Proteins in the midbrain of adult male control mice (Mus musculus) (rows 1–507 of 5078)

Midbrain tissue was dissected from one hemisphere of adult male C57BL/6J mice after transcardiac perfusion with saline. The brains were then homogenized for proteomics. These animals were the untreated controls in a study of chronic colitis induced by repeated cycles of dextran sulfate sodium (DSS) in drinking water. That model is used to ask how gut inflammation reaches the brain and affects dopaminergic neurons of the substantia nigra, which lies in the midbrain.

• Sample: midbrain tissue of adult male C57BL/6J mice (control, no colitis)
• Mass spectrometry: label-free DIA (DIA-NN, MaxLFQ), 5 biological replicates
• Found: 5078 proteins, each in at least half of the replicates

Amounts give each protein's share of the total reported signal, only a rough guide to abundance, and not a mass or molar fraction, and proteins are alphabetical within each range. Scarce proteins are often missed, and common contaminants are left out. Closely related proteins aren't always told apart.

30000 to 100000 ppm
Gene	Protein name
Ckb	Creatine kinase B-type
Tuba1c	Tubulin alpha-1C chain

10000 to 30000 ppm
Gene	Protein
Actb/Actg1	Actin, cytoplasmic 1
Dpysl2	Dihydropyrimidinase-related protein 2
Eef1a2	Elongation factor 1-alpha 2
Gapdh	Glyceraldehyde-3-phosphate dehydrogenase
Mdh1	Malate dehydrogenase, cytoplasmic
Pkm	Pyruvate kinase PKM
Tuba4a	Tubulin alpha-4A chain
Tubb4b	Tubulin beta-4B chain
Ywhae	14-3-3 protein epsilon

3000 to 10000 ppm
Gene	Description
Aco2	Aconitate hydratase, mitochondrial
Aldoa	Fructose-bisphosphate aldolase A
Aldoc	Fructose-bisphosphate aldolase C
Atp5f1a	ATP synthase F(1) complex subunit alpha, mitochondrial
Dnm1	Dynamin-1
Eno1	Alpha-enolase
Eno2	Gamma-enolase
Gdi1	Rab GDP dissociation inhibitor alpha
Glud1	Glutamate dehydrogenase 1, mitochondrial
Got1	Aspartate aminotransferase, cytoplasmic
Got2	Aspartate aminotransferase, mitochondrial
Hsp90ab1	Heat shock protein HSP 90-beta
Hspa8	Heat shock cognate 71 kDa protein
Ldha	L-lactate dehydrogenase A chain
Ldhb	L-lactate dehydrogenase B chain
Mbp	Myelin basic protein
Mdh2	Malate dehydrogenase, mitochondrial
Nsf	Vesicle-fusing ATPase
Pfn2	Profilin-2
Pgam1	Phosphoglycerate mutase 1
Pgk1	Phosphoglycerate kinase 1
Ppia	Peptidyl-prolyl cis-trans isomerase A
Ppp3ca	Protein phosphatase 3 catalytic subunit alpha
Prdx5	Peroxiredoxin-5, mitochondrial
Stxbp1	Syntaxin-binding protein 1
Syn1	Synapsin-1
Syp	Synaptophysin
Ywhag	14-3-3 protein gamma
Ywhaz	14-3-3 protein zeta/delta

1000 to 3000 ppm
Gene	Protein
Abat	4-aminobutyrate aminotransferase, mitochondrial
Acot7	Cytosolic acyl coenzyme A thioester hydrolase
Actbl2	Beta-actin-like protein 2
Ak1	Adenylate kinase isoenzyme 1
Amph	Amphiphysin
Anxa5	Annexin A5
Arf5	ADP-ribosylation factor 5
Arhgdia	Rho GDP-dissociation inhibitor 1
Asrgl1	Isoaspartyl peptidase/L-asparaginase
Atp1a2	Sodium/potassium-transporting ATPase subunit alpha-2
Atp1a3	Sodium/potassium-transporting ATPase subunit alpha-3
Atp5f1b	ATP synthase F(1) complex catalytic subunit beta, mitochondrial
Atp6v1a	V-type proton ATPase catalytic subunit A
Atp6v1b2	V-type proton ATPase subunit B, brain isoform
Atp6v1e1	V-type proton ATPase subunit E 1
Auh	Methylglutaconyl-CoA hydratase, mitochondrial
Bin1	Myc box-dependent-interacting protein 1
Ca2	Carbonic anhydrase 2
Calb2	Calretinin
Calm1/Calm2/Calm3	Calmodulin-1
Cfl1	Cofilin-1
Ckmt1	Creatine kinase U-type, mitochondrial
Cltc	Clathrin heavy chain 1
Cnp	2',3'-cyclic-nucleotide 3'-phosphodiesterase
Cotl1	Coactosin-like protein
Crmp1	Dihydropyrimidinase-related protein 1
Cyrib	CYFIP-related Rac1 interactor B
Eif4a1	Eukaryotic initiation factor 4A-I
Fh	Fumarate hydratase, mitochondrial
Gdi2	Rab GDP dissociation inhibitor beta
Glul	Glutamine synthetase
Gnao1	Guanine nucleotide-binding protein G(o) subunit alpha
Gpi	Glucose-6-phosphate isomerase
Gstm1	Glutathione S-transferase Mu 1
Hprt1	Hypoxanthine-guanine phosphoribosyltransferase
Hsp90aa1	Heat shock protein HSP 90-alpha
Hspa12a	Heat shock 70 kDa protein 12A
Hspe1	10 kDa heat shock protein, mitochondrial
Idh3a	Isocitrate dehydrogenase [NAD] subunit alpha, mitochondrial
Igkv1-110	Immunoglobulin kappa variable 1-110
Ina	Alpha-internexin
Map1a	Microtubule-associated protein 1A
Map2	Microtubule-associated protein 2
Map6	Microtubule-associated protein 6
Mapt	Microtubule-associated protein tau
Ndrg2	Protein NDRG2
Nefl	Neurofilament light polypeptide
Nme1	Nucleoside diphosphate kinase A
Nudt3	Diphosphoinositol polyphosphate phosphohydrolase 1
Otub1	Ubiquitin thioesterase OTUB1
Pacsin1	Protein kinase C and casein kinase substrate in neurons protein 1
Pdhb	Pyruvate dehydrogenase E1 component subunit beta, mitochondrial
Pfkm	ATP-dependent 6-phosphofructokinase, muscle type
Pgp	Glycerol-3-phosphate phosphatase
Ppp2ca	Serine/threonine-protein phosphatase 2A catalytic subunit alpha isoform
Ppp2r1a	Serine/threonine-protein phosphatase 2A 65 kDa regulatory subunit A alpha isoform
Ppp3cb	Serine/threonine-protein phosphatase 2B catalytic subunit beta isoform
Ppp3r1	Calcineurin subunit B type 1
Prdx2	Peroxiredoxin-2
Prdx4	Peroxiredoxin-4
Prdx6	Peroxiredoxin-6
Ptprz1	Receptor-type tyrosine-protein phosphatase zeta
Pura	Transcriptional activator protein Pur-alpha
Pygb	Glycogen phosphorylase, brain form
Qdpr	Dihydropteridine reductase
Rab10	Ras-related protein Rab-10
Rab11b	Ras-related protein Rab-11B
Rab3a	Ras-related protein Rab-3A
Rab6a	Ras-related protein Rab-6A
Ran	GTP-binding nuclear protein Ran
Septin7	Septin-7
Sptan1	Spectrin alpha chain, non-erythrocytic 1
Sptbn1	Spectrin beta chain, non-erythrocytic 1
Stip1	Stress-induced-phosphoprotein 1
Stmn1	Stathmin
Sucla2	Succinate--CoA ligase [ADP-forming] subunit beta, mitochondrial
Syn2	Synapsin-2
Tpi1	Triosephosphate isomerase
Tpm2	Tropomyosin beta chain
Tppp	Tubulin polymerization-promoting protein
Tubb3	Tubulin beta-3 chain
Tubb4a	Tubulin beta-4A chain
Tubb5	Tubulin beta-5 chain
Ube2n	Ubiquitin-conjugating enzyme E2 N
Ube2v2	Ubiquitin-conjugating enzyme E2 variant 2
Uchl1	Ubiquitin carboxyl-terminal hydrolase isozyme L1
Vcp	Transitional endoplasmic reticulum ATPase
Vsnl1	Visinin-like protein 1
Wdr1	WD repeat-containing protein 1
Ywhab	14-3-3 protein beta/alpha
Ywhah	14-3-3 protein eta
Ywhaq	14-3-3 protein theta

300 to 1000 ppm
Symbol	Name
Aars1	Alanine--tRNA ligase, cytoplasmic
Acadl	Long-chain specific acyl-CoA dehydrogenase, mitochondrial
Acat1	Acetyl-CoA acetyltransferase, mitochondrial
Acly	ATP-citrate synthase
Actc1/Acta1	Actin, alpha cardiac muscle 1
Actn4	Alpha-actinin-4
Actr1a	Alpha-centractin
Actr3	Actin-related protein 3
Acyp1	Acylphosphatase-1
Acyp2	Acylphosphatase-2
Add1	Alpha-adducin
Add2	Beta-adducin
Adss2	Adenylosuccinate synthetase isozyme 2
Ahcy	Adenosylhomocysteinase
Ahcyl1	S-adenosylhomocysteine hydrolase-like protein 1
Ak3	GTP:AMP phosphotransferase AK3, mitochondrial
Akr1b1	Aldo-keto reductase family 1 member B1
Aldh1l1	Cytosolic 10-formyltetrahydrofolate dehydrogenase
Aldh2	Aldehyde dehydrogenase, mitochondrial
Aldh5a1	Succinate-semialdehyde dehydrogenase, mitochondrial
Aldh6a1	Methylmalonate-semialdehyde/malonate-semialdehyde dehydrogenase [acylating], mitochondrial
Aldh7a1	Alpha-aminoadipic semialdehyde dehydrogenase
Ank2	Ankyrin-2
Anp32a	Acidic leucine-rich nuclear phosphoprotein 32 family member A
Ap1g1	AP-1 complex subunit gamma-1
Ap1m1	AP-1 complex subunit mu-1
Ap2a1	AP-2 complex subunit alpha-1
Ap2a2	AP-2 complex subunit alpha-2
Ap2b1	AP-2 complex subunit beta
Ap2m1	AP-2 complex subunit mu
Arhgap1	Rho GTPase-activating protein 1
Arl8b	ADP-ribosylation factor-like protein 8B
Arpc1a	Actin-related protein 2/3 complex subunit 1A
Arpc2	Actin-related protein 2/3 complex subunit 2
Arpc4	Actin-related protein 2/3 complex subunit 4
Aspa	Aspartoacylase
Ass1	Argininosuccinate synthase
Atp6v0a1	V-type proton ATPase 116 kDa subunit a 1
Atp6v0d1	V-type proton ATPase subunit d 1
Atp6v1c1	V-type proton ATPase subunit C 1
Atp6v1f	V-type proton ATPase subunit F
Atp6v1h	V-type proton ATPase subunit H
Bcan	Brevican core protein
Bcat1	Branched-chain-amino-acid aminotransferase, cytosolic
Blvra	Biliverdin reductase A
C1qbp	Complement component 1 Q subcomponent-binding protein, mitochondrial
Cab39	Calcium-binding protein 39
Cadm4	Cell adhesion molecule 4
Cadps	Calcium-dependent secretion activator 1
Calb1	Calbindin
Calr	Calreticulin
Cand1	Cullin-associated NEDD8-dissociated protein 1
Cap1	Adenylyl cyclase-associated protein 1
Cap2	Adenylyl cyclase-associated protein 2
Capza2	F-actin-capping protein subunit alpha-2
Capzb	F-actin-capping protein subunit beta
Carhsp1	Calcium-regulated heat stable protein 1
Cbr1	Carbonyl reductase [NADPH] 1
Cct2	T-complex protein 1 subunit beta
Cct3	T-complex protein 1 subunit gamma
Cct5	T-complex protein 1 subunit epsilon
Cct6a	T-complex protein 1 subunit zeta
Cct8	T-complex protein 1 subunit theta
Clta	Clathrin light chain A
Cltb	Clathrin light chain B
Cmpk1	UMP-CMP kinase
Cops4	COP9 signalosome complex subunit 4
Coro1a	Coronin-1A
Coro1b	Coronin-1B
Crk	Adapter molecule crk
Crym	Ketimine reductase mu-crystallin
Cs	Citrate synthase, mitochondrial
Cse1l	Exportin-2
Csrp1	Cysteine and glycine-rich protein 1
Ctbp1	C-terminal-binding protein 1
Ctsd	Cathepsin D
Cttn	Src substrate cortactin
Cycs	Cytochrome c, somatic
Cyfip2	Cytoplasmic FMR1-interacting protein 2
Dctn1	Dynactin subunit 1
Ddah1	N(G),N(G)-dimethylarginine dimethylaminohydrolase 1
Ddb1	DNA damage-binding protein 1
Ddt	D-dopachrome decarboxylase
Ddx39b	Spliceosome RNA helicase Ddx39b
Diras2	GTP-binding protein Di-Ras2
Dlat	Dihydrolipoyllysine-residue acetyltransferase component of pyruvate dehydrogenase complex, mitochondrial
Dld	Dihydrolipoyl dehydrogenase, mitochondrial
Dlg2	Disks large homolog 2
Dlst	Dihydrolipoyllysine-residue succinyltransferase component of 2-oxoglutarate dehydrogenase complex, mitochondrial
Dnm1l	Dynamin-1-like protein
Dnm3	Dynamin-3
Dpysl3	Dihydropyrimidinase-related protein 3
Dpysl4	Dihydropyrimidinase-related protein 4
Dpysl5	Dihydropyrimidinase-related protein 5
Dstn	Destrin
Dync1h1	Cytoplasmic dynein 1 heavy chain 1
Dync1i1	Cytoplasmic dynein 1 intermediate chain 1
Dync1li1	Cytoplasmic dynein 1 light intermediate chain 1
Dync1li2	Cytoplasmic dynein 1 light intermediate chain 2
Echdc1	Ethylmalonyl-CoA decarboxylase
Eef1a1	Elongation factor 1-alpha 1
Eef1g	Elongation factor 1-gamma
Eef2	Elongation factor 2
Efhd2	EF-hand domain-containing protein D2
Ehd3	EH domain-containing protein 3
Eif5b	Eukaryotic translation initiation factor 5B
Elob	Elongin-B
Epb41l3	Band 4.1-like protein 3
Eps15	Epidermal growth factor receptor substrate 15
Etfb	Electron transfer flavoprotein subunit beta
Fasn	Fatty acid synthase
Fbxo2	F-box only protein 2
Fkbp2	Peptidyl-prolyl cis-trans isomerase FKBP2
Fkbp3	Peptidyl-prolyl cis-trans isomerase FKBP3
Fkbp4	Peptidyl-prolyl cis-trans isomerase FKBP4
Fscn1	Fascin
Gars1	Glycine--tRNA ligase
Gatd3	Glutamine amidotransferase-like class 1 domain-containing protein 3, mitochondrial
Gda	Guanine deaminase
Get3	ATPase GET3
Gfap	Glial fibrillary acidic protein
Glo1	Lactoylglutathione lyase
Glod4	Glyoxalase domain-containing protein 4
Glrx3	Glutaredoxin-3
Gmfb	Glia maturation factor beta
Gmps	GMP synthase [glutamine-hydrolyzing]
Gnb1	Guanine nucleotide-binding protein G(I)/G(S)/G(T) subunit beta-1
Gpd1	Glycerol-3-phosphate dehydrogenase [NAD(+)], cytoplasmic
Gpd1l	Glycerol-3-phosphate dehydrogenase 1-like protein
Gps1	COP9 signalosome complex subunit 1
Gpx1	Glutathione peroxidase 1
Grhpr	Glyoxylate reductase/hydroxypyruvate reductase
Gsr	Glutathione reductase, mitochondrial
Gsta4	Glutathione S-transferase A4
Gstm5	Glutathione S-transferase Mu 5
Gstp1	Glutathione S-transferase P 1
H1-4	Histone H1.4
H4c1	Histone H4
Hadh	Hydroxyacyl-coenzyme A dehydrogenase, mitochondrial
Hba-a1	Alpha globin 1
Hbb-bs	Beta-globin
Hint1	Adenosine 5'-monophosphoramidase HINT1
Hk1	Hexokinase-1
Hnrnpa1	Heterogeneous nuclear ribonucleoprotein A1
Hnrnpa2b1	Heterogeneous nuclear ribonucleoproteins A2/B1
Hnrnpa3	Heterogeneous nuclear ribonucleoprotein A3
Hnrnpk	Heterogeneous nuclear ribonucleoprotein K
Hsp90b1	Endoplasmin
Hspa4	Heat shock 70 kDa protein 4
Hspa4l	Heat shock 70 kDa protein 4L
Hspa9	Stress-70 protein, mitochondrial
Hspd1	60 kDa heat shock protein, mitochondrial
Iars2	Isoleucine--tRNA ligase, mitochondrial
Idh3b	Isocitrate dehydrogenase
Impa1	Inositol monophosphatase 1
Kif1a	Kinesin-like protein KIF1A
Kif21a	Kinesin-like protein KIF21A
Kif5c	Kinesin heavy chain isoform 5C
Kpnb1	Importin subunit beta-1
Lancl1	Glutathione S-transferase LANCL1
Lancl2	LanC-like protein 2
Lap3	Cytosol aminopeptidase
Lasp1	LIM and SH3 domain protein 1
Lgalsl	Galectin-related protein
Lta4h	Leukotriene A-4 hydrolase
Luzp1	Leucine zipper protein 1
Mag	Myelin-associated glycoprotein
Man2b2	Epididymis-specific alpha-mannosidase
Map1b	Microtubule-associated protein 1B
Map4	Microtubule-associated protein 4
Mapk1	Mitogen-activated protein kinase 1
Mapk3	Mitogen-activated protein kinase 3
Mapre3	Microtubule-associated protein RP/EB family member 3
Mcts1	Malignant T-cell-amplified sequence 1
Msn	Moesin
Napg	Gamma-soluble NSF attachment protein
Ncdn	Neurochondrin
Ncl	Nucleolin
Ndrg4	Protein NDRG4
Necap1	Adaptin ear-binding coat-associated protein 1
Nedd8	Ubiquitin-like protein NEDD8
Nefh	Neurofilament heavy polypeptide
Nefm	Neurofilament medium polypeptide
Nfasc	Neurofascin
Nme2	Nucleoside diphosphate kinase B
Nmral1	NmrA-like family domain-containing protein 1
Npepps	Puromycin-sensitive aminopeptidase
Nudc	Nuclear migration protein nudC
Oat	Ornithine aminotransferase, mitochondrial
Ogdh	2-oxoglutarate dehydrogenase complex component E1
Ogdhl	Ogdhl protein
Ola1	Obg-like ATPase 1
Omg	Oligodendrocyte-myelin glycoprotein
Oxr1	Oxidation resistance protein 1
Pabpc1	Polyadenylate-binding protein 1
Pafah1b1	Platelet-activating factor acetylhydrolase IB subunit beta
Pak1	Serine/threonine-protein kinase PAK 1
Pak2	Serine/threonine-protein kinase PAK 2
Park7	Parkinson disease protein 7 homolog
Pc	Pyruvate carboxylase, mitochondrial
Pcmt1	Protein-L-isoaspartate(D-aspartate) O-methyltransferase
Pde1b	Dual specificity calcium/calmodulin-dependent 3',5'-cyclic nucleotide phosphodiesterase 1B
Pdha1	Pyruvate dehydrogenase E1 component subunit alpha, somatic form, mitochondrial
Pdhx	Pyruvate dehydrogenase protein X component, mitochondrial
Pdia3	Protein disulfide-isomerase A3
Pdxk	Pyridoxal kinase
Pdxp	Chronophin
Pea15	Astrocytic phosphoprotein PEA-15
Pebp1	Phosphatidylethanolamine-binding protein 1
Pfkl	ATP-dependent 6-phosphofructokinase, liver type
Pfkp	ATP-dependent 6-phosphofructokinase, platelet type
Pfn1	Profilin-1
Pgd	6-phosphogluconate dehydrogenase, decarboxylating
Pgls	6-phosphogluconolactonase
Pgm1	Phosphoglucomutase-1
Pgm2l1	Glucose 1,6-bisphosphate synthase
Phf24	PHD finger protein 24
Phgdh	D-3-phosphoglycerate dehydrogenase
Pip4k2a	Phosphatidylinositol 5-phosphate 4-kinase type-2 alpha
Pip4k2b	Phosphatidylinositol 5-phosphate 4-kinase type-2 beta
Plp1	Myelin proteolipid protein
Pls3	Plastin-3
Ppa1	Inorganic pyrophosphatase
Ppib	Peptidyl-prolyl cis-trans isomerase B
Ppid	Peptidyl-prolyl cis-trans isomerase D
Ppm1a	Protein phosphatase 1A
Ppp1ca	Serine/threonine-protein phosphatase PP1-alpha catalytic subunit
Ppp1cb	Serine/threonine-protein phosphatase PP1-beta catalytic subunit
Ppp1r7	Protein phosphatase 1 regulatory subunit 7
Ppp2r2a	Serine/threonine-protein phosphatase 2A 55 kDa regulatory subunit B alpha isoform
Prdx3	Thioredoxin-dependent peroxide reductase, mitochondrial
Psat1	Phosphoserine aminotransferase
Psma1	Proteasome subunit alpha type-1
Psma3	Proteasome subunit alpha type-3
Psma4	Proteasome subunit alpha type-4
Psma5	Proteasome subunit alpha type-5
Psma6	Proteasome subunit alpha type-6
Psma7	Proteasome subunit alpha type-7
Psmb2	Proteasome subunit beta type-2
Psmb4	Proteasome subunit beta type-4
Psmb6	Proteasome subunit beta type-6
Psmb7	Proteasome subunit beta type-7
Psmc3	26S proteasome regulatory subunit 6A
Psmd5	26S proteasome non-ATPase regulatory subunit 5
Ptpa	Serine/threonine-protein phosphatase 2A activator
Purb	Transcriptional regulator protein Pur-beta
Pygm	Glycogen phosphorylase, muscle form
Rab14	Ras-related protein Rab-14
Rab15	Ras-related protein Rab-15
Rab1b	Ras-related protein Rab-1B
Rab5a	Ras-related protein Rab-5A
Rab5c	Ras-related protein Rab-5C
Rab7a	Ras-related protein Rab-7a
Rack1	Small ribosomal subunit protein RACK1
Rap1b	Ras-related protein Rap-1b
Rap1gds1	Rap1 GTPase-GDP dissociation stimulator 1
Rida	2-iminobutanoate/2-iminopropanoate deaminase
Rpl13	Large ribosomal subunit protein eL13
Rpl17	Large ribosomal subunit protein uL22
Rpl18	Large ribosomal subunit protein eL18
Rpl22	Large ribosomal subunit protein eL22
Rpl27	Large ribosomal subunit protein eL27
Rpl27a	Large ribosomal subunit protein uL15
Rpl6	Large ribosomal subunit protein eL6
Rpl7	Large ribosomal subunit protein uL30
Rplp2	Large ribosomal subunit protein P2
Rps13	Small ribosomal subunit protein uS15
Rps16	Small ribosomal subunit protein uS9
Rps18	Small ribosomal subunit protein uS13
Rps2	Small ribosomal subunit protein uS5
Rps25	Small ribosomal subunit protein eS25
Rps28	Small ribosomal subunit protein eS28
Rps3	Small ribosomal subunit protein uS3
Rps6	Small ribosomal subunit protein eS6
Rps8	Small ribosomal subunit protein eS8
Rps9	Small ribosomal subunit protein uS4
Rpsa	Small ribosomal subunit protein uS2
Rtn1	Reticulon-1
Rtn4	Reticulon-4
Rufy3	Protein RUFY3
Sar1b	Small COPII coat GTPase SAR1B
Sars1	Serine--tRNA ligase, cytoplasmic
Scrn1	Secernin-1
Septin11	Septin-11
Septin4	Septin-4
Septin5	Septin-5
Septin6	Septin-6
Septin8	Septin-8
Serpinb1a	Leukocyte elastase inhibitor A
Set	Protein SET
Sfpq	Splicing factor, proline- and glutamine-rich
Sh3bgrl3	SH3 domain-binding glutamic acid-rich-like protein 3
Sh3gl2	Endophilin-A1
Skp1	S-phase kinase-associated protein 1
Slc25a4	ADP/ATP translocase 1
Slc25a5	ADP/ATP translocase 2
Slc32a1	Vesicular inhibitory amino acid transporter
Snap25	Synaptosomal-associated protein 25
Snap91	Clathrin coat assembly protein AP180
Snca	Alpha-synuclein
Sod2	Superoxide dismutase [Mn], mitochondrial
Spr	Sepiapterin reductase
Sri	Sorcin
Srm	Spermidine synthase
Srsf3	Serine/arginine-rich splicing factor 3
St13	Hsc70-interacting protein
Stx1b	Syntaxin-1B
Sub1	Activated RNA polymerase II transcriptional coactivator p15
Sv2a	Synaptic vesicle glycoprotein 2A
Syngr1	Synaptogyrin-1
Syngr3	Synaptogyrin-3
Synj1	Synaptojanin-1
Syt1	Synaptotagmin-1
Tagln3	Transgelin-3
Taldo1	Transaldolase
Tcp1	T-complex protein 1 subunit alpha
Tkt	Transketolase
Tln1	Talin-1
Tmx2	Thioredoxin-related transmembrane protein 2
Tnr	Tenascin-R
Tom1l2	TOM1-like protein 2
Tpm3	Tropomyosin alpha-3 chain
Trim2	Tripartite motif-containing protein 2
Tsn	Translin
Tst	Thiosulfate sulfurtransferase
Tubb2b	Tubulin beta-2B chain
Tufm	Elongation factor Tu, mitochondrial
Uba1	Ubiquitin-like modifier-activating enzyme 1
Ufd1	Ubiquitin recognition factor in ER-associated degradation protein 1
Ugp2	UTP--glucose-1-phosphate uridylyltransferase
Usp14	Ubiquitin carboxyl-terminal hydrolase 14
Usp5	Ubiquitin carboxyl-terminal hydrolase 5
Vamp2	Vesicle-associated membrane protein 2
Vapa	Vesicle-associated membrane protein-associated protein A
Vat1l	Synaptic vesicle membrane protein VAT-1 homolog-like
Vps35	Vacuolar protein sorting-associated protein 35
Yars	Tyrosine--tRNA ligase

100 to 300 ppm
Gene name	Protein
Actr2	Actin-related protein 2
Add3	Gamma-adducin
Atg3	Ubiquitin-like-conjugating enzyme ATG3
Camk2a	Calcium/calmodulin-dependent protein kinase type II subunit alpha
Camkv	CaM kinase-like vesicle-associated protein
Cask	Peripheral plasma membrane protein CASK
Cndp2	Cytosolic non-specific dipeptidase
Cops2	COP9 signalosome complex subunit 2
Dars1	Aspartate--tRNA ligase, cytoplasmic
Eif2s1	Eukaryotic translation initiation factor 2 subunit 1
Eml2	Echinoderm microtubule-associated protein-like 2
Enoph1	Enolase-phosphatase E1
Fah	Fumarylacetoacetase
Fth1	Ferritin heavy chain
Gsto1	Glutathione S-transferase omega-1
Hapln1	Hyaluronan and proteoglycan link protein 1
Hpca	Neuron-specific calcium-binding protein hippocalcin
Hsph1	Heat shock protein 105 kDa
Idh2	Isocitrate dehydrogenase [NADP], mitochondrial
Ipo7	Importin-7
Itpa	Inosine triphosphate pyrophosphatase
Mat2a	S-adenosylmethionine synthase isoform type-2
Nap1l4	Nucleosome assembly protein 1-like 4
Nol3	Nucleolar protein 3
Pld3	5'-3' exonuclease PLD3
Ppa2	Inorganic pyrophosphatase 2, mitochondrial
Prmt5	Protein arginine N-methyltransferase 5
Psmc2	26S proteasome regulatory subunit 7
Psmd3	26S proteasome non-ATPase regulatory subunit 3
Ptma	Prothymosin alpha
Rab3d	Ras-related protein Rab-3D
Rpl15	Large ribosomal subunit protein eL15
Rps3a	Small ribosomal subunit protein eS1
Septin3	Neuronal-specific septin-3
Snrpd3	Small nuclear ribonucleoprotein Sm D3
Srsf1	Serine/arginine-rich splicing factor 1
Tpm1	Tropomyosin alpha-1 chain
Tpp2	Tripeptidyl-peptidase 2

Creatine kinase B, tubulins, actin, 14-3-3 proteins and glycolytic enzymes such as pyruvate kinase, GAPDH and enolases lead the list, as expected for neural tissue. Synaptic proteins such as synapsin-1, synaptophysin, dynamin-1 and Munc18-1 (Stxbp1) rank high. The myelin proteins MBP and MAG reflect the white-matter tracts that run through the midbrain.